Title: DENND11 (DENN domain-containing protein 11), Sus scrofa

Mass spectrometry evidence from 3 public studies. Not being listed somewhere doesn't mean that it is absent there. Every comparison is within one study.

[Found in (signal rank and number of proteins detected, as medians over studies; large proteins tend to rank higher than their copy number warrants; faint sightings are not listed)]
* anterior pituitary cells: no. 2100 of 6400 (1 study)
* pituitary gland: no. 4100 of 6400 (1 study)
* pancreas: no. 4700 of 6900 (1 study)